**NUCB2 (Nucleobindin 2) in Canis lupus**

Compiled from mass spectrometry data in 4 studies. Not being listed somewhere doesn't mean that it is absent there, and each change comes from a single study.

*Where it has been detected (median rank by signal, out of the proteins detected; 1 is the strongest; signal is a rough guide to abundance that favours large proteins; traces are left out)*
* endothelial colony-forming cells — no. 1300 of 7200 (1 study)
* cerebrospinal fluid — no. 690 of 1000 (1 study)
* SI-6 cells (Canis lupus familiaris with Influenza A virus) — no. 890 of 1300 (1 study)
* MDCK cells (Canis lupus familiaris with Influenza A virus) — no. 920 of 1300 (1 study)

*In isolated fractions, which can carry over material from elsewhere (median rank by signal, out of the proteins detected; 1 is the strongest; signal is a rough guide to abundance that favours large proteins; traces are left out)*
* distal colon, mucus — no. 1100 of 3600 (1 study)